Title: RALGAPB Ral GTPase activating protein non-catalytic subunit beta, Bos taurus [A0A3Q1MVU0]

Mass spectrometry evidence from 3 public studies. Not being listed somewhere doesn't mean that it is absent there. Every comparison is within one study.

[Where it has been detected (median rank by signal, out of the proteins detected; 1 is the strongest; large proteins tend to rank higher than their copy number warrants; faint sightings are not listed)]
* anterior pituitary [no. 2000 of 3800 (1 study)]
* granulosa cells [no. 2500 of 4100 (1 study)]
* arcuate nucleus [no. 2700 of 4300 (1 study)]